# Glycine max LOC100780790 (MGS-like domain-containing protein) [I1LLH3]

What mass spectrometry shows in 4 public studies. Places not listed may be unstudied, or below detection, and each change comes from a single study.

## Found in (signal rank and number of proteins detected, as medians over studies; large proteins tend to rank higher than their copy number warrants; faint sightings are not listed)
- radicle	#1300 of 3100 (1 study)
- leaf	#1800 of 4500 (2 studies, 1100 to 2500)
- root	#3800 of 5500 (1 study)